**XP_013835617.1 glyoxalase domain-containing protein 4, Sus scrofa**

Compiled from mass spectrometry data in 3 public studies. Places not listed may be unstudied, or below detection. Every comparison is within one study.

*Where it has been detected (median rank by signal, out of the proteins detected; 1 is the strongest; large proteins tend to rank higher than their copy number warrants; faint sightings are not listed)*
- heart	#550 of 1700 (1 study)
- skeletal muscle	#770 of 1800 (2 studies, 690 to 840)
- triceps brachii muscle	#580 of 950 (1 study)
- biceps femoris muscle	#600 of 910 (1 study)
- skeletal muscle (thigh)	#840 of 1700 (1 study)
- skeletal muscle (upper arm)	#830 of 1600 (1 study)
- muscle satellite cells	#1400 of 2700 (1 study)

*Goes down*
- DMD exon 52 deletion vs wild type, 4 months old, in skeletal muscle of domestic pigs: 1.6x (n=4)